# ybdL – Methionine aminotransferase, Escherichia coli

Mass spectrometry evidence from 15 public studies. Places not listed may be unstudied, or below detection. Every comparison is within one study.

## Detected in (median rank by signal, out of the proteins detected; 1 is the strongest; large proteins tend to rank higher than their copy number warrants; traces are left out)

cultured cells; no. 1100 of 1900 (10 studies, middle half 740 to 1300)

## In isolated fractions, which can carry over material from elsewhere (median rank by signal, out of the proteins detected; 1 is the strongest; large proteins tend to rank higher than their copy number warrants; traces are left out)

cultured cells, soluble fraction; no. 150 of 2100 (1 study)
cultured cells, insoluble fraction; no. 360 of 2200 (1 study)

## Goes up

norvaline added vs no addition, editing-deficient IleRS with clpB deletion [Escherichia coli K-12 cells]: 3.4× (n=4)
norvaline added vs no addition, editing-deficient IleRS [Escherichia coli K-12 cells]: 3.6× (n=4)
early stationary phase vs exponential phase [Escherichia coli K-12 DH5α cells grown in M9LB medium]: 3.2× (n=3)
hfq deletion vs wild type [Escherichia coli K-12 MG1655 cells grown in Gutnick minimal medium and nitrogen-starved for 24 h]: 6.9× (n=3)
argR deletion vs wild type, both in glucose [Escherichia coli BW25113 cells grown in M9 minimal medium]: 1.7× (n=3)
Resc4 expression vs natural metC expression [soluble fraction of E. coli delta metC cells grown in minimal medium to stationary phase]: 9.2× (n=3)
0.5 mM IPTG vs no IPTG, phaB plasmid [engineered E. coli strain MX203 cultures]: 2.7× (n=3)

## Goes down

fur deletion vs wild type, anaerobic growth [uropathogenic Escherichia coli CFT073 cells grown in MOPS glucose minimal medium]: 1.7× (n=3)
fur ryhB double deletion vs wild type, anaerobic growth [uropathogenic Escherichia coli CFT073 cells grown in MOPS glucose minimal medium]: 1.6× (n=3)
exponential phase vs lag phase [Escherichia coli K-12 DH5α cells grown in M9LB medium]: 1.5× (n=3)
reduced CM-AMP1 (sub-lethal) vs untreated [Escherichia coli K-12 cultures]: 3.3× (n=5)
lon E240K suppressor vs rnpA49 parent, both at 40 C [Escherichia coli K-12 MG1655 cultures]: 1.6× (n=2)
5x rnpA49 amplification vs rnpA49 parent, both at 30 C [Escherichia coli K-12 MG1655 cultures]: 1.6× (n=2)
5x rnpA49 amplification vs rnpA49 parent, both at 40 C [Escherichia coli K-12 MG1655 cultures]: 2.6× (n=2)
glucose plus casamino acids vs glucose only, wild type [Escherichia coli BW25113 cells grown in M9 minimal medium]: quantified only in WT glucose (n=3)
glucose plus casamino acids vs glucose only, argR deletion [Escherichia coli BW25113 cells grown in M9 minimal medium]: quantified only in argR glucose (n=3)
glucose plus casamino acids vs glucose only, strain LY177 [Escherichia coli cells grown in M9 minimal medium]: 58× (n=3)
tolC ybjP double deletion vs wild type, stationary phase [Escherichia coli BW25113 cells grown in Mueller Hinton broth, stationary phase]: 2.2× (n=3)